Diphosphomevalonate decarboxylase (NCU11381), Neurospora crassa

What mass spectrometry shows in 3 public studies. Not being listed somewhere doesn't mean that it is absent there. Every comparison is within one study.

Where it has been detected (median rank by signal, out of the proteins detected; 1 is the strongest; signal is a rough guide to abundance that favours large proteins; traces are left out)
  cultured cells; no. 610 of 3200 (2 studies, 510 to 710)
  mycelium; no. 710 of 3600 (1 study)
  conidia; no. 780 of 3600 (1 study)